**RHOC, Ras homolog family member C, Equus caballus**

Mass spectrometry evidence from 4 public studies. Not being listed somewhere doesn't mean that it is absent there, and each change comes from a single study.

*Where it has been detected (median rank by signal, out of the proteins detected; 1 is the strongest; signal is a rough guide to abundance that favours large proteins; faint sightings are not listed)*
* superficial digital flexor tendon — #280 of 4600 (1 study)
* common digital extensor tendon — #260 of 3800 (1 study)
* articular cartilage — #250 of 3000 (1 study)
* deep digital flexor tendon — #300 of 3900 (1 study)
* left atrium — #1300 of 2800 (2 studies, 980 to 1700)
* right atrium — #1800 of 3000 (1 study)
* left ventricle — #1800 of 2700 (1 study)